## Homo sapiens Gasdermin-A (GSDMA)

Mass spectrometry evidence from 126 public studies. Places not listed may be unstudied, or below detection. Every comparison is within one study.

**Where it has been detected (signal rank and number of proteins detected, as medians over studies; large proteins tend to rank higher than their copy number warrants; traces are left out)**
stratum corneum [#78 of 1800 (2 studies, 72 to 83)]
gastric tumor tissue [#85 of 1500 (1 study)]
alveoli [#120 of 1400 (1 study)]
intracranial artery [#65 of 420 (1 study)]
small airway [#170 of 2600 (1 study)]
naive B cells [#140 of 1800 (1 study)]
organotypic epidermis [#280 of 6700 (1 study)]
tubulointerstitium [#140 of 1300 (1 study)]
inner limiting membrane [#110 of 670 (1 study)]
epidermis [#120 of 820 (4 studies, 35 to 600)]
gastric tumor stroma [#180 of 1500 (1 study)]
epithelium overlying fibroblastic foci [#250 of 2500 (1 study)]
skin epidermis [#91 of 240 (1 study)]
honeycomb cyst airway [#390 of 3500 (1 study)]
exocrine pancreas parenchyma [#340 of 2500 (1 study)]
pancreatic stroma [#330 of 2000 (1 study)]
LS1034 cells [#670 of 7900 (1 study)]
CHP-212 cells [#420 of 1900 (1 study)]
epiretinal membrane [#330 of 1200 (1 study)]
hair shaft [#230 of 440 (2 studies, 180 to 270)]
fibroblastic foci [#570 of 2700 (1 study)]
sweat [#350 of 920 (2 studies, 350 to 360)]
Purkinje cells [#680 of 3400 (1 study)]
gastric tumor tissue immune cells [#500 of 1600 (1 study)]
skin organoid epidermis [#1100 of 7100 (1 study)]
skeletal muscle fibers [#780 of 2700 (2 studies, 640 to 920)]
glomeruli [#480 of 790 (3 studies, 54 to 3500)]
B cells [#760 of 2000 (1 study)]
bronchoalveolar lavage fluid [#760 of 1800 (1 study)]
melanoma [#1400 of 6100 (2 studies)]
skin [#940 of 2400 (12 studies, middle half 200 to 1200)]
epidermis of skin equivalent [#1100 of 3700 (1 study)]
blood serum [#740 of 1300 (1 study)]
intestinal epithelial cell monolayers [#1500 of 5500 (1 study)]
adrenal gland [#1600 of 6300 (1 study)]
glomerulus [#710 of 1200 (4 studies, 150 to 2000)]
enteroids [#1600 of 6300 (1 study)]
transplanted colon organoids [#1500 of 4700 (1 study)]
sputum [#990 of 1800 (1 study)]
prostate cancer cells [#1000 of 2000 (1 study)]
SW1463 cells [#2300 of 8600 (1 study)]
pancreatic duct-like organoids [#1700 of 4200 (1 study)]
kidney tubules [#1800 of 5000 (1 study)]
thrombus [#1300 of 2300 (1 study)]
lymphoma cell lines [#2700 of 9100 (1 study)]
jejunal enteroids [#2400 of 6700 (1 study)]
breast tumor [#1600 of 3200 (2 studies, 810 to 2500)]
type 1 skeletal muscle fibers [#1300 of 1900 (1 study)]
colon organoids [#2300 of 5400 (2 studies, 1900 to 2700)]
synovial membrane [#2600 of 7000 (1 study)]
ventricular zone [#1600 of 2600 (1 study)]
tear fluid [#1800 of 3200 (2 studies, 1600 to 2000)]
substantia nigra [#2400 of 5200 (1 study)]
liver [#2400 of 5300 (3 studies, 1100 to 4000)]
left ventricle myocardium [#1800 of 2700 (1 study)]
pancreas [#2500 of 5500 (2 studies, 2300 to 2800)]
colon goblet cells [#2900 of 6800 (1 study)]
cortical plate [#1800 of 2600 (1 study)]
blood platelets [#2400 of 4100 (1 study)]
CHME3 cells [#2400 of 3800 (1 study)]
soleus muscle [#2300 of 3600 (1 study)]
head and neck squamous cell carcinoma tumor [#3700 of 9200 (1 study)]
colorectal cancer organoids [#3300 of 6200 (1 study)]
intermediate monocytes [#2700 of 4100 (1 study)]
bronchial epithelial cells [#3100 of 5500 (1 study)]
bronchial epithelial cells (Homo sapiens with Severe acute respiratory syndrome-related coronavirus) [#3200 of 5400 (1 study)]
SW480 cells [#3900 of 8200 (2 studies, 2700 to 5200)]
thoracic aorta [#3800 of 6800 (1 study)]
bronchial epithelial cells (Homo sapiens with Severe acute respiratory syndrome coronavirus 2) [#3400 of 5400 (1 study)]
LS174T cells [#3600 of 6000 (1 study)]
Calu-3 cells (Homo sapiens with Severe acute respiratory syndrome coronavirus 2) [#4000 of 7400 (2 studies, 3900 to 4100)]
keratinocytes [#3400 of 4900 (1 study)]
TT cells [#4500 of 8100 (1 study)]
CD4+ CAR-T cells [#3600 of 5100 (1 study)]
LM2 cells [#4300 of 7400 (1 study)]
monocyte-derived macrophages [#4000 of 5800 (1 study)]
exocrine pancreas [#4500 of 6700 (1 study)]
iPSC-derived astrocytes (Homo sapiens with JC polyomavirus) [#4900 of 7600 (1 study)]
cardiac organoids [#4600 of 6600 (1 study)]
cultured cancer cells [#5200 of 8300 (1 study)]
Caco-2 cells (Homo sapiens with Severe acute respiratory syndrome coronavirus 2) [#5000 of 7400 (1 study)]
NCI-H1568 cells [#5000 of 7200 (1 study)]
Caco-2 cells [#5100 of 7400 (1 study)]
Huh7 cells (Homo sapiens with Severe acute respiratory syndrome coronavirus 2) [#5200 of 7600 (1 study)]
MIA PaCa-2 cells [#5600 of 8600 (1 study)]
Huh7 cells [#5200 of 7600 (1 study)]
293T cells [#5300 of 7600 (1 study)]

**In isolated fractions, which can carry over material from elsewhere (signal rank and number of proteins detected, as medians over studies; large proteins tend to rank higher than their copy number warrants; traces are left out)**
colorectal cancer organoids, culture medium [#200 of 3700 (1 study)]
NALM-6 cells, SMA-resistant membranes [#87 of 580 (1 study)]
skin, amyloid fibril extract [#200 of 1900 (1 study)]
stromal vascular fraction, extracellular vesicles [#110 of 390 (1 study)]
skin, soluble ECM extract [#150 of 700 (1 study)]
K562 cells, SMA-resistant membranes [#160 of 710 (1 study)]
stomach, ultrafiltrate below 10 kDa [#250 of 1700 (1 study)]
THP-1 cells, culture medium [#360 of 2000 (1 study)]
MCF7 cells, extracellular vesicles [#460 of 2600 (1 study)]
HL-60 cells, SMA-resistant membranes [#370 of 1400 (1 study)]
mesenchymal stromal cells, extracellular vesicles [#640 of 2200 (1 study)]
LS1034 cells, culture medium [#1200 of 5700 (1 study)]
PC-3 cells, extracellular vesicles [#1100 of 3600 (1 study)]
LNCaP cells, extracellular vesicles [#1100 of 3800 (1 study)]
iPSC-derived cardiac fibroblast matrix, decellularized extracellular matrix [#1600 of 5700 (1 study)]
A549 cells, late endosomes (Homo sapiens with Influenza A virus) [#2000 of 7200 (1 study)]

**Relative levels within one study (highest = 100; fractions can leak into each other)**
HCC1954 cells 100, HCC1937 cells 24, HCC1569 cells 17, HCC1187 cells 15, down to SK-BR-3 cells 12
MOLM-16 cells 100, K562 cells 84, NOMO-1 cells 50

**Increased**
human Calu-3 cells | SARS-CoV-2 infection (24 h) vs mock | 1.6× (n=3)
human CHLA-10 Ewing sarcoma cells with doxycycline-inducible EWSR1-FLI1 shRNA | doxycycline-induced EWSR1-FLI1 knockdown vs untreated | 2.2× (n=3)
human HT-1080 fibrosarcoma cells | miR-940 overexpression vs control pre-miR transfection | 1.7× (n=4)
proliferative early-passage human IMR90 lung fibroblasts | serum starvation (0.01% FBS, 1 day) vs complete medium | 1.8× (n=3)
decellularized extracellular matrix deposited by iPSC-derived cardiac fibroblasts | pro-fibrotic conditions (no bFGF, higher seeding density) vs control (bFGF) | 4.3× (n=3)
extracellular vesicles secreted by human MOLM-14 acute myeloid leukemia cells | 10 nM crenolanib plus 50 nM HPI-1 vs DMSO control | 1.7× (n=3)
human PSN1 pancreatic cancer cells | JNJ-64619178 plus indisulam (96 h) vs DMSO | 2.4× (n=8)
in vitro differentiated human SGBS adipocytes | 10 µM TCBPS vs DMSO (8 days) | 2.9× (n=4)
skin biopsies of human volunteers and psoriasis patients | lesional vs normally looking skin of psoriasis patients | 2.8× (n=5)
skin tape strips from adults with moderate-to-severe atopic dermatitis, abrocitinib arm | abrocitinib 4 weeks vs before treatment, lesional skin | 2.1× (n=11)
human SW1222 colorectal cancer cells | acidic pH 6.4 vs pH 7.4, both in hypoxia | 1.6× (n=3)
human U1 promonocytic cells latently infected with HIV-1 | prostratin vs untreated | 1.4× (n=3)

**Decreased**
embryoid bodies differentiated from human HS980 embryonic stem cells vs human HS980 embryonic stem cells | embryoid body differentiation vs undifferentiated stem cells | 1.5× (n=3)
human HEK293T cells | abasic-modified miR-34a vs negative control siRNA | 1.3× (n=5)
human jejunal enteroids derived from adult stem cells | basal-out suspension culture vs Matrigel culture, both in differentiation medium for 6 days | 2.3× (n=4)
human jejunal enteroids derived from adult stem cells | apical-out suspension culture vs Matrigel culture, both in differentiation medium for 6 days | 15× (n=4)
human OE33 oesophageal adenocarcinoma cells | radioresistant OE33R vs parental radiosensitive OE33P | quantified only in radiosensitive parental (n=4)
human SW620 colorectal adenocarcinoma cells vs human SW480 colorectal adenocarcinoma cells | SW620 vs SW480 cells | 1.4× (n=3)
culture supernatant of human THP-1 cells | TNF plus cycloheximide (24 h) vs before treatment | 3× (n=4)
human U937 promonocytic cells | prostratin vs untreated | 1.3× (n=3)
human U937 promonocytic cells | DON vs untreated | 1.6× (n=3)
human U937 promonocytic cells | DON plus prostratin vs untreated | 1.7× (n=3)

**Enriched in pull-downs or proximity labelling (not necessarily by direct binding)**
anti-FLAG pull-downs from human 293 cells transfected with FLAG-AK2 vs anti-FLAG pull-downs from human 293 cells transfected with empty vector | FLAG-AK2 pull-down vs empty vector pull-down, both SDA crosslinked in cells | 2.1× (n=3)
anti-GFP pull-downs from human iPSC-derived neurons | P525L FUS-eGFP pull-down vs untargeted control pull-down | quantified only in FUS P525L (n=3)
immunoprecipitates from human U2OS cells | anti-SUMO2/3 IP vs control IgG IP, in wild-type cells | 2.1× (n=3)

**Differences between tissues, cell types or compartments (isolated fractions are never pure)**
Homo sapiens A549 cells | late vs early endosomes, infected without amphotericin B | 2.1× higher (n=3)
archival FFPE triple-negative breast cancer tissue, laser-microdissected cellular neighborhoods | immune-enriched vs tumor-enriched cellular neighborhood | 3.6× higher (n=4)
Homo sapiens CD4+ T cells | nucleus vs cytosol, resting cells | 1.8× lower (n=3)
Homo sapiens CD4+ T cells | membrane/organelle fraction vs cytosol, resting cells | 2.5× lower (n=3)
Homo sapiens | cultured fibroblasts vs cultured keratinocytes | quantified only in keratinocytes (n=5)
laser-capture microdissected formalin-fixed lung tissue from humans | fibroblastic foci vs IPF alveoli | 3.2× lower (n=12)
serum-free conditioned medium of human MRC5 lung fibroblasts | extracellular vesicle fraction vs soluble factor fraction | quantified only in EV fraction (n=5)
Homo sapiens | stroma vs tumor epithelium | 3.1× higher (n=15)